BT_3071, Thioesterase family-like protein, Bacteroides thetaiotaomicron

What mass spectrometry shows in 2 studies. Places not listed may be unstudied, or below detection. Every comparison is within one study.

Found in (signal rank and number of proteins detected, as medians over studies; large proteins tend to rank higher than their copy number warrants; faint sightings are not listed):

- cultured cells (Bacteroides thetaiotaomicron with Agathobacter rectalis) — rank 1000 of 2000 (1 study)
- cultured cells — rank 1100 of 1900 (2 studies, 1100 to 1200)

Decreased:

- mucin vs glucose as sole carbon source, in Bacteroides thetaiotaomicron VPI-5482 cultures in minimal medium: 2.3-fold (n=3)